== Cricetulus griseus I79_006054 (Hexokinase-1) ==

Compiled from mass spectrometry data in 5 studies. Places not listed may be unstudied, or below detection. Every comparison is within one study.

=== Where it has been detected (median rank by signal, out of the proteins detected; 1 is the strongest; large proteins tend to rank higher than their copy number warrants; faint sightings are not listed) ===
CHO-K1GS cells; rank 250 of 4700 (1 study)
CHO-K1 cells; rank 270 of 4400 (3 studies, 220 to 720)

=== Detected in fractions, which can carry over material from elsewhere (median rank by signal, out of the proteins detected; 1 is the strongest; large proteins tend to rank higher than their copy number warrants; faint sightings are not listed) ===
CHO cells, culture medium; rank 310 of 1400 (1 study)
CHO cells, subcellular fractions pooled; rank 830 of 4600 (1 study)